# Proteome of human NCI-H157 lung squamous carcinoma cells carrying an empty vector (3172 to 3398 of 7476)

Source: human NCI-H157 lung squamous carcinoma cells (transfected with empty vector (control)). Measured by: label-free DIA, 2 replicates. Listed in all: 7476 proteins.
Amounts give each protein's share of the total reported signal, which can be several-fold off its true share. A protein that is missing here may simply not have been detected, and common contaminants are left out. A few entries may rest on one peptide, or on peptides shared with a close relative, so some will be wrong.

| Rank | Gene | Accession | Protein | Abundance (ppm) |
| --- | --- | --- | --- | --- |
| 3172 | CDK12 | Q9NYV4 | Cyclin-dependent kinase 12 | 29 |
| 3173 | GABPA | Q06546 | GA-binding protein alpha chain | 29 |
| 3174 | TMEM106B | Q9NUM4 | Transmembrane protein 106B | 29 |
| 3175 | FRYL | O94915 | Protein furry homolog-like | 29 |
| 3176 | HSD17B7 | P56937 | 3-keto-steroid reductase/17-beta-hydroxysteroid dehydrogenase 7 | 29 |
| 3177 | CHCHD2 | Q9Y6H1 | Coiled-coil-helix-coiled-coil-helix domain-containing protein 2 | 29 |
| 3178 | PACS1 | Q6VY07 | Phosphofurin acidic cluster sorting protein 1 | 29 |
| 3179 | PDCL | Q13371 | Phosducin-like protein | 29 |
| 3180 | CCDC51 | Q96ER9 | Mitochondrial potassium channel | 29 |
| 3181 | INA | Q16352 | Alpha-internexin | 29 |
| 3182 | CREB1 | P16220 | Cyclic AMP-responsive element-binding protein 1 | 29 |
| 3183 | APLP2 | Q06481 | Amyloid beta precursor like protein 2 | 29 |
| 3184 | RNF5 | Q99942 | E3 ubiquitin-protein ligase RNF5 | 29 |
| 3185 | METTL13 | Q8N6R0 | eEF1A lysine and N-terminal methyltransferase | 29 |
| 3186 | OTUD6B | Q8N6M0 | Deubiquitinase OTUD6B | 29 |
| 3187 | MPZL2 | O60487 | Myelin protein zero-like protein 2 | 29 |
| 3188 | ATXN7L3B | Q96GX2 | Ataxin-7-like protein 3B | 29 |
| 3189 | NDUFA7 | O95182 | NADH dehydrogenase [ubiquinone] 1 alpha subcomplex subunit 7 | 29 |
| 3190 | AATF | Q9NY61 | Protein AATF | 29 |
| 3191 | TAB1 | Q15750 | TGF-beta-activated kinase 1 and MAP3K7-binding protein 1 | 29 |
| 3192 | L2HGDH | Q9H9P8 | L-2-hydroxyglutarate dehydrogenase, mitochondrial | 29 |
| 3193 | STAU1 | O95793 | Double-stranded RNA-binding protein Staufen homolog 1 | 29 |
| 3194 | GGH | Q92820 | Gamma-glutamyl hydrolase | 29 |
| 3195 | PEX11B | O96011 | Peroxisomal membrane protein 11B | 29 |
| 3196 | UBE3A | Q05086 | Ubiquitin-protein ligase E3A | 29 |
| 3197 | UBE2J1 | Q9Y385 | Ubiquitin-conjugating enzyme E2 J1 | 29 |
| 3198 | PKP2 | Q99959 | Plakophilin-2 | 29 |
| 3199 | CRNKL1 | Q9BZJ0 | Crooked neck-like protein 1 | 29 |
| 3200 | LGMN | Q99538 | Legumain | 29 |
| 3201 | STAG2 | Q8N3U4 | Cohesin subunit SA-2 | 29 |
| 3202 | CTNNB1 | P35222 | Catenin beta-1 | 29 |
| 3203 | S100A8 | P05109 | Protein S100-A8 | 29 |
| 3204 | RBM12B | Q8IXT5 | RNA-binding protein 12B | 29 |
| 3205 | TSC22D2 | O75157 | TSC22 domain family protein 2 | 29 |
| 3206 | IVNS1ABP | Q9Y6Y0 | Influenza virus NS1A-binding protein | 29 |
| 3207 | CTSB | P07858 | Cathepsin B | 29 |
| 3208 | Q6ZSR9 | Q6ZSR9 | Uncharacterized protein FLJ45252 | 29 |
| 3209 | SFT2D2 | O95562 | Vesicle transport protein SFT2B | 29 |
| 3210 | TBK1 | Q9UHD2 | Serine/threonine-protein kinase TBK1 | 29 |
| 3211 | PTDSS2 | Q9BVG9 | Phosphatidylserine synthase 2 | 28 |
| 3212 | FTSJ1 | Q9UET6 | tRNA (cytidine(32)/guanosine(34)-2'-O)-methyltransferase | 28 |
| 3213 | FKBP8 | Q14318 | Peptidyl-prolyl cis-trans isomerase FKBP8 | 28 |
| 3214 | KIFC1 | Q9BW19 | Kinesin-like protein KIFC1 | 28 |
| 3215 | FUNDC2 | Q9BWH2 | FUN14 domain-containing protein 2 | 28 |
| 3216 | UBAC2 | Q8NBM4 | Ubiquitin-associated domain-containing protein 2 | 28 |
| 3217 | ITGB5 | P18084 | Integrin beta-5 | 28 |
| 3218 | ESRRG | P62508 | Estrogen-related receptor gamma | 28 |
| 3219 | MICOS13 | Q5XKP0 | MICOS complex subunit MIC13 | 28 |
| 3220 | BRK1 | Q8WUW1 | Protein BRICK1 | 28 |
| 3221 | FIBP | O43427 | Acidic fibroblast growth factor intracellular-binding protein | 28 |
| 3222 | OVCA2 | Q8WZ82 | Esterase OVCA2 | 28 |
| 3223 | LRRFIP2 | Q9Y608 | Leucine-rich repeat flightless-interacting protein 2 | 28 |
| 3224 | TMED1 | Q13445 | Transmembrane emp24 domain-containing protein 1 | 28 |
| 3225 | EMC8 | O43402 | ER membrane protein complex subunit 8 | 28 |
| 3226 | CSF2RA | P15509 | Granulocyte-macrophage colony-stimulating factor receptor subunit alpha | 28 |
| 3227 | ARMCX3 | Q9UH62 | Armadillo repeat-containing X-linked protein 3 | 28 |
| 3228 | ALDH3A1 | P30838 | Aldehyde dehydrogenase, dimeric NADP-preferring | 28 |
| 3229 | TRMT5 | Q32P41 | tRNA (guanine(37)-N(1))-methyltransferase | 28 |
| 3230 | SCIN | Q9Y6U3 | Scinderin | 28 |
| 3231 | ADA | P00813 | Adenosine deaminase | 28 |
| 3232 | DHODH | Q02127 | Dihydroorotate dehydrogenase (quinone), mitochondrial | 28 |
| 3233 | DHPS | P49366 | Deoxyhypusine synthase | 28 |
| 3234 | COL4A2 | P08572 | Collagen alpha-2(IV) chain | 28 |
| 3235 | YTHDF3 | Q7Z739 | YTH domain-containing family protein 3 | 28 |
| 3236 | CTNNAL1 | Q9UBT7 | Alpha-catulin | 28 |
| 3237 | CWC27 | Q6UX04 | Spliceosome-associated protein CWC27 homolog | 28 |
| 3238 | HTRA2 | O43464 | Serine protease HTRA2, mitochondrial | 28 |
| 3239 | IRF2BP1 | Q8IU81 | Interferon regulatory factor 2-binding protein 1 | 28 |
| 3240 | SLCO4A1 | Q96BD0 | Solute carrier organic anion transporter family member 4A1 | 28 |
| 3241 | MMS19 | Q96T76 | MMS19 nucleotide excision repair protein homolog | 28 |
| 3242 | CCDC93 | Q567U6 | Coiled-coil domain-containing protein 93 | 28 |
| 3243 | NCDN | Q9UBB6 | Neurochondrin | 28 |
| 3244 | AGFG1 | P52594 | Arf-GAP domain and FG repeat-containing protein 1 | 28 |
| 3245 | CDCP1 | Q9H5V8 | CUB domain-containing protein 1 | 28 |
| 3246 | ACBD6 | Q9BR61 | Acyl-CoA-binding domain-containing protein 6 | 28 |
| 3247 | MRPS21 | P82921 | Small ribosomal subunit protein bS21m | 28 |
| 3248 | NVL | O15381 | Nuclear valosin-containing protein-like | 28 |
| 3249 | EPS15L1 | Q9UBC2 | Epidermal growth factor receptor substrate 15-like 1 | 28 |
| 3250 | ARHGAP17 | Q68EM7 | Rho GTPase-activating protein 17 | 28 |
| 3251 | GTPBP10 | A4D1E9 | GTP-binding protein 10 | 28 |
| 3252 | TAX1BP1 | Q86VP1 | Tax1-binding protein 1 | 28 |
| 3253 | PHKG2 | P15735 | Phosphorylase b kinase gamma catalytic chain, liver/testis isoform | 28 |
| 3254 | DMAP1 | Q9NPF5 | DNA methyltransferase 1-associated protein 1 | 28 |
| 3255 | CDH2 | P19022 | Cadherin-2 | 28 |
| 3256 | FLAD1 | Q8NFF5 | FAD synthase | 28 |
| 3257 | DDI2 | Q5TDH0 | Protein DDI1 homolog 2 | 28 |
| 3258 | LUZP1 | Q86V48 | Leucine zipper protein 1 | 28 |
| 3259 | LIPA | P38571 | Lysosomal acid lipase/cholesteryl ester hydrolase | 28 |
| 3260 | MGLL | Q99685 | Monoglyceride lipase | 28 |
| 3261 | THOC1 | Q96FV9 | THO complex subunit 1 | 28 |
| 3262 | REXO4 | Q9GZR2 | RNA exonuclease 4 | 28 |
| 3263 | MRPL28 | Q13084 | Large ribosomal subunit protein bL28m | 28 |
| 3264 | EMC4 | Q5J8M3 | ER membrane protein complex subunit 4 | 28 |
| 3265 | RALA | P11233 | Ras-related protein Ral-A | 28 |
| 3266 | SLC19A1 | P41440 | Reduced folate transporter | 28 |
| 3267 | LSM14A | Q8ND56 | Protein LSM14 homolog A | 28 |
| 3268 | ALG9 | Q9H6U8 | Alpha-1,2-mannosyltransferase ALG9 | 28 |
| 3269 | EIF2B2 | P49770 | Translation initiation factor eIF2B subunit beta | 28 |
| 3270 | MRPL13 | Q9BYD1 | Large ribosomal subunit protein uL13m | 28 |
| 3271 | ABL2 | P42684 | Tyrosine-protein kinase ABL2 | 28 |
| 3272 | WDR4 | P57081 | tRNA (guanine-N(7)-)-methyltransferase non-catalytic subunit WDR4 | 28 |
| 3273 | ERI1 | Q8IV48 | 3'-5' exoribonuclease 1 | 28 |
| 3274 | SNAP29 | O95721 | Synaptosomal-associated protein 29 | 28 |
| 3275 | CNOT2 | Q9NZN8 | CCR4-NOT transcription complex subunit 2 | 28 |
| 3276 | LUC7L | Q9NQ29 | Putative RNA-binding protein Luc7-like 1 | 28 |
| 3277 | DNAJB12 | Q9NXW2 | DnaJ homolog subfamily B member 12 | 27 |
| 3278 | PAGE1 | O75459 | P antigen family member 1 | 27 |
| 3279 | PTGS2 | P35354 | Prostaglandin G/H synthase 2 | 27 |
| 3280 | VKORC1 | Q9BQB6 | Vitamin K epoxide reductase complex subunit 1 | 27 |
| 3281 | PRKAB1 | Q9Y478 | 5'-AMP-activated protein kinase subunit beta-1 | 27 |
| 3282 | SDAD1 | Q9NVU7 | Protein SDA1 homolog | 27 |
| 3283 | MRPL55 | Q7Z7F7 | Large ribosomal subunit protein mL55 | 27 |
| 3284 | CMTR1 | Q8N1G2 | Cap-specific mRNA (nucleoside-2'-O-)-methyltransferase 1 | 27 |
| 3285 | SMIM7 | Q9BQ49 | Small integral membrane protein 7 | 27 |
| 3286 | KIF15 | Q9NS87 | Kinesin-like protein KIF15 | 27 |
| 3287 | LTV1 | Q96GA3 | Protein LTV1 homolog | 27 |
| 3288 | ZDHHC5 | Q9C0B5 | Palmitoyltransferase ZDHHC5 | 27 |
| 3289 | LZTFL1 | Q9NQ48 | Leucine zipper transcription factor-like protein 1 | 27 |
| 3290 | VWA8 | A3KMH1 | von Willebrand factor A domain-containing protein 8 | 27 |
| 3291 | POLA2 | Q14181 | DNA polymerase alpha subunit B | 27 |
| 3292 | SF3A2 | Q15428 | Splicing factor 3A subunit 2 | 27 |
| 3293 | VPS28 | Q9UK41 | Vacuolar protein sorting-associated protein 28 homolog | 27 |
| 3294 | ROCK1 | Q13464 | Rho-associated protein kinase 1 | 27 |
| 3295 | TRAF2 | Q12933 | TNF receptor-associated factor 2 | 27 |
| 3296 | TACO1 | Q9BSH4 | Translational activator of cytochrome c oxidase 1 | 27 |
| 3297 | ARHGAP29 | Q52LW3 | Rho GTPase-activating protein 29 | 27 |
| 3298 | LIG1 | P18858 | DNA ligase 1 | 27 |
| 3299 | PRKRA | O75569 | Interferon-inducible double-stranded RNA-dependent protein kinase activator A | 27 |
| 3300 | YBX3 | P16989 | Y-box-binding protein 3 | 27 |
| 3301 | AFTPH | Q6ULP2 | Aftiphilin | 27 |
| 3302 | EXOC3 | O60645 | Exocyst complex component 3 | 27 |
| 3303 | DCAF13 | Q9NV06 | DDB1- and CUL4-associated factor 13 | 27 |
| 3304 | ENO3 | P13929 | Beta-enolase | 27 |
| 3305 | TSPAN6 | O43657 | Tetraspanin-6 | 27 |
| 3306 | SNX17 | Q15036 | Sorting nexin-17 | 27 |
| 3307 | ACYP2 | P14621 | Acylphosphatase-2 | 27 |
| 3308 | METTL9 | Q9H1A3 | Protein-L-histidine N-pros-methyltransferase | 27 |
| 3309 | TIMM10 | P62072 | Mitochondrial import inner membrane translocase subunit Tim10 | 27 |
| 3310 | NUMB | P49757 | Protein numb homolog | 27 |
| 3311 | GTF2E1 | P29083 | General transcription factor IIE subunit 1 | 27 |
| 3312 | RPL26L1 | Q9UNX3 | Ribosomal protein uL24-like | 27 |
| 3313 | WARS2 | Q9UGM6 | Tryptophan--tRNA ligase, mitochondrial | 27 |
| 3314 | SURF1 | Q15526 | Surfeit locus protein 1 | 27 |
| 3315 | LMBRD2 | Q68DH5 | G-protein coupled receptor-associated protein LMBRD2 | 27 |
| 3316 | PDS5B | Q9NTI5 | Sister chromatid cohesion protein PDS5 homolog B | 27 |
| 3317 | PPFIA1 | Q13136 | Liprin-alpha-1 | 27 |
| 3318 | DDB2 | Q92466 | DNA damage-binding protein 2 | 27 |
| 3319 | COX6A1 | P12074 | Cytochrome c oxidase subunit 6A1, mitochondrial | 27 |
| 3320 | FXN | Q16595 | Frataxin, mitochondrial | 27 |
| 3321 | NCS1 | P62166 | Neuronal calcium sensor 1 | 27 |
| 3322 | STAT5A | P42229 | Signal transducer and activator of transcription 5A | 27 |
| 3323 | KANK2 | Q63ZY3 | KN motif and ankyrin repeat domain-containing protein 2 | 27 |
| 3324 | CCDC12 | Q8WUD4 | Coiled-coil domain-containing protein 12 | 27 |
| 3325 | SORBS3 | O60504 | Vinexin | 27 |
| 3326 | COQ9 | O75208 | Ubiquinone biosynthesis protein COQ9, mitochondrial | 27 |
| 3327 | POLDIP3 | Q9BY77 | Polymerase delta-interacting protein 3 | 27 |
| 3328 | CDK5RAP2 | Q96SN8 | CDK5 regulatory subunit-associated protein 2 | 27 |
| 3329 | UTP15 | Q8TED0 | U3 small nucleolar RNA-associated protein 15 homolog | 27 |
| 3330 | NAGA | P17050 | Alpha-N-acetylgalactosaminidase | 27 |
| 3331 | SVIP | Q8NHG7 | Small VCP/p97-interacting protein | 27 |
| 3332 | SSNA1 | O43805 | Microtubule nucleation factor SSNA1 | 27 |
| 3333 | ABRAXAS2 | Q15018 | BRISC complex subunit Abraxas 2 | 27 |
| 3334 | PPWD1 | Q96BP3 | Peptidylprolyl isomerase domain and WD repeat-containing protein 1 | 27 |
| 3335 | SEPTIN6 | Q14141 | Septin-6 | 27 |
| 3336 | CHCHD6 | Q9BRQ6 | MICOS complex subunit MIC25 | 27 |
| 3337 | ALG3 | Q92685 | Dol-P-Man:Man(5)GlcNAc(2)-PP-Dol alpha-1,3-mannosyltransferase | 27 |
| 3338 | SPEN | Q96T58 | Msx2-interacting protein | 27 |
| 3339 | SURF2 | Q15527 | Surfeit locus protein 2 | 27 |
| 3340 | RBM5 | P52756 | RNA-binding protein 5 | 27 |
| 3341 | VPS18 | Q9P253 | Vacuolar protein sorting-associated protein 18 homolog | 27 |
| 3342 | WDR48 | Q8TAF3 | WD repeat-containing protein 48 | 27 |
| 3343 | PPP2R5A | Q15172 | Serine/threonine-protein phosphatase 2A 56 kDa regulatory subunit alpha isoform | 27 |
| 3344 | PHC2 | Q8IXK0 | Polyhomeotic-like protein 2 | 27 |
| 3345 | NMD3 | Q96D46 | 60S ribosomal export protein NMD3 | 26 |
| 3346 | MRPS25 | P82663 | Small ribosomal subunit protein mS25 | 26 |
| 3347 | YIPF6 | Q96EC8 | Protein YIPF6 | 26 |
| 3348 | CUTC | Q9NTM9 | Copper homeostasis protein cutC homolog | 26 |
| 3349 | SNRNP27 | Q8WVK2 | U4/U6.U5 small nuclear ribonucleoprotein 27 kDa protein | 26 |
| 3350 | WDR54 | Q9H977 | WD repeat-containing protein 54 | 26 |
| 3351 | CCNK | O75909 | Cyclin-K | 26 |
| 3352 | XPO6 | Q96QU8 | Exportin-6 | 26 |
| 3353 | COG3 | Q96JB2 | Conserved oligomeric Golgi complex subunit 3 | 26 |
| 3354 | POLR3E | Q9NVU0 | DNA-directed RNA polymerase III subunit RPC5 | 26 |
| 3355 | TRMT2A | Q8IZ69 | tRNA (uracil-5-)-methyltransferase homolog A | 26 |
| 3356 | POLD2 | P49005 | DNA polymerase delta subunit 2 | 26 |
| 3357 | KIF22 | Q14807 | Kinesin-like protein KIF22 | 26 |
| 3358 | EMC3 | Q9P0I2 | ER membrane protein complex subunit 3 | 26 |
| 3359 | RBM42 | Q9BTD8 | RNA-binding protein 42 | 26 |
| 3360 | UBE2V1 | Q13404 | Ubiquitin-conjugating enzyme E2 variant 1 | 26 |
| 3361 | NHERF2 | Q15599 | Na(+)/H(+) exchange regulatory cofactor NHE-RF2 | 26 |
| 3362 | LAGE3 | Q14657 | EKC/KEOPS complex subunit LAGE3 | 26 |
| 3363 | TCEA3 | O75764 | Transcription elongation factor A protein 3 | 26 |
| 3364 | ZFAND6 | Q6FIF0 | AN1-type zinc finger protein 6 | 26 |
| 3365 | CSNK1E | P49674 | Casein kinase I isoform epsilon | 26 |
| 3366 | RIOX2 | Q8IUF8 | Ribosomal oxygenase 2 | 26 |
| 3367 | ADO | Q96SZ5 | 2-aminoethanethiol dioxygenase | 26 |
| 3368 | CUSTOS | Q96C57 | Protein CUSTOS | 26 |
| 3369 | RABGGTA | Q92696 | Geranylgeranyl transferase type-2 subunit alpha | 26 |
| 3370 | PLS1 | Q14651 | Plastin-1 | 26 |
| 3371 | CEP170 | Q5SW79 | Centrosomal protein of 170 kDa | 26 |
| 3372 | ERLIN1 | O75477 | Erlin-1 | 26 |
| 3373 | MAP2K4 | P45985 | Dual specificity mitogen-activated protein kinase kinase 4 | 26 |
| 3374 | SLU7 | O95391 | Pre-mRNA-splicing factor SLU7 | 26 |
| 3375 | FTL | P02792 | Ferritin light chain | 26 |
| 3376 | GEMIN2 | O14893 | Gem-associated protein 2 | 26 |
| 3377 | DOHH | Q9BU89 | Deoxyhypusine hydroxylase | 26 |
| 3378 | RNF169 | Q8NCN4 | E3 ubiquitin-protein ligase RNF169 | 26 |
| 3379 | USP4 | Q13107 | Ubiquitin carboxyl-terminal hydrolase 4 | 26 |
| 3380 | CERT1 | Q9Y5P4 | Ceramide transfer protein | 26 |
| 3381 | COG2 | Q14746 | Conserved oligomeric Golgi complex subunit 2 | 26 |
| 3382 | NAA20 | P61599 | N-alpha-acetyltransferase 20 | 26 |
| 3383 | ERCC6L | Q2NKX8 | DNA excision repair protein ERCC-6-like | 26 |
| 3384 | GTF2A1 | P52655 | Transcription initiation factor IIA subunit 1 | 26 |
| 3385 | GATAD2B | Q8WXI9 | Transcriptional repressor p66-beta | 26 |
| 3386 | PITHD1 | Q9GZP4 | PITH domain-containing protein 1 | 26 |
| 3387 | VPS16 | Q9H269 | Vacuolar protein sorting-associated protein 16 homolog | 26 |
| 3388 | ZC3H18 | Q86VM9 | Zinc finger CCCH domain-containing protein 18 | 26 |
| 3389 | HEXA | P06865 | Beta-hexosaminidase subunit alpha | 26 |
| 3390 | STK38 | Q15208 | Serine/threonine-protein kinase 38 | 26 |
| 3391 | NT5C | Q8TCD5 | 5'(3')-deoxyribonucleotidase, cytosolic type | 26 |
| 3392 | UBXN7 | O94888 | UBX domain-containing protein 7 | 26 |
| 3393 | NOTCH2 | Q04721 | Neurogenic locus notch homolog protein 2 | 26 |
| 3394 | RPS26 | P62854 | Small ribosomal subunit protein eS26 | 26 |
| 3395 | TMEM70 | Q9BUB7 | Transmembrane protein 70, mitochondrial | 26 |
| 3396 | DCAF1 | Q9Y4B6 | DDB1- and CUL4-associated factor 1 | 26 |
| 3397 | CFDP1 | Q9UEE9 | Craniofacial development protein 1 | 26 |
| 3398 | ARMC6 | Q6NXE6 | Armadillo repeat-containing protein 6 | 26 |